**Human HEK293T lysate proteins captured by oligophosphorylated versus unphosphorylated NME1 bait**

NME1 (nucleoside diphosphate kinase A) normally phosphorylates nucleoside diphosphates using ATP, through a catalytic phosphohistidine on His118. A version of the enzyme carrying a pyrophosphate at residue 94 can use ATP to extend that modification into an oligophosphate chain. Immobilized oligophosphorylated NME1 and NME1 without a phosphate at residue 94 were each incubated with HEK293T cell lysate in buffer with 150 mM NaCl, and the retained proteins were eluted and identified.

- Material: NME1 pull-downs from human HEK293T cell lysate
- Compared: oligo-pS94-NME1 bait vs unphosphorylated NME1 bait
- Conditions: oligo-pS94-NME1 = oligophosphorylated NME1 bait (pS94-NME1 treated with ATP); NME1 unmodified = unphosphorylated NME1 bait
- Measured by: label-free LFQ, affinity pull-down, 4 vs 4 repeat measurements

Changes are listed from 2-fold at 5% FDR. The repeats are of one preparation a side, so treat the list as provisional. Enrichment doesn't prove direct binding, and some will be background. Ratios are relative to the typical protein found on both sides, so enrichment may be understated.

Of 2142 proteins tested, 35 were enriched.

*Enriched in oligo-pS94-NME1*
gene,protein name,factor
RBM25,RNA-binding protein 25,4.5-fold
RPTOR,Regulatory-associated protein of mTOR,3.9-fold
NSF,Vesicle-fusing ATPase,3.6-fold
SFSWAP,"Splicing factor, suppressor of white-apricot homolog",3.1-fold
SKIC3,Superkiller complex protein 3,3.1-fold
PPA1,Inorganic pyrophosphatase,2.7-fold
SKIC2,Superkiller complex protein 2,2.6-fold
RBM12B,RNA-binding protein 12B,2.5-fold
HMMR,Hyaluronan mediated motility receptor,2.5-fold
SART1,U4/U6.U5 tri-snRNP-associated protein 1,2.4-fold
TRA2B,Transformer-2 protein homolog beta,2.3-fold
RCC2,Protein RCC2,2.3-fold
NOP14,Nucleolar protein 14,2.3-fold
MIER1,Mesoderm induction early response protein 1,2.1-fold
PAFAH1B1,Platelet-activating factor acetylhydrolase IB subunit beta,2.1-fold
BRD2,Bromodomain-containing protein 2,2.1-fold
CDC5L,Cell division cycle 5-like protein,2.1-fold
RPA1,Replication protein A 70 kDa DNA-binding subunit,2-fold
RBM39,RNA-binding protein 39,2-fold

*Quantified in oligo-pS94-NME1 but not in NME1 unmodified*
gene,protein name,replicates detected
SUB1,Activated RNA polymerase II transcriptional coactivator p15,4/4
CWC27,Spliceosome-associated protein CWC27 homolog,4/4
SRPK1,SRSF protein kinase 1,4/4
TYSND1,Peroxisomal leader peptide-processing protease,4/4
TIMM13,Mitochondrial import inner membrane translocase subunit Tim13,4/4
BCAR1,Breast cancer anti-estrogen resistance protein 1,4/4
CWC22,Pre-mRNA-splicing factor CWC22 homolog,4/4
TSG101,Tumor susceptibility gene 101 protein,4/4
PABPN1,Polyadenylate-binding protein 2,4/4
PNISR,Arginine/serine-rich protein PNISR,4/4
TRNT1,"CCA tRNA nucleotidyltransferase 1, mitochondrial",4/4
TSNAX,Translin-associated protein X,4/4
UCK2,Uridine-cytidine kinase 2,4/4
CCDC50,Coiled-coil domain-containing protein 50,4/4
AGAP1,"Arf-GAP with GTPase, ANK repeat and PH domain-containing protein 1",4/4
GPATCH8,G patch domain-containing protein 8,4/4

Splicing and mRNA-processing factors are prominent among the proteins that prefer the oligophosphorylated bait, including CWC22, CWC27, SART1, CDC5L, PNISR, TRA2B and PABPN1, several of which carry runs of lysine or arginine. The SKIC2 and SKIC3 subunits of the superkiller complex and the kinase SRPK1 are also enriched. The two baits differ both in the residue-94 modification and in the ATP treatment used to build the chain, and binding was tested in lysate rather than in cells.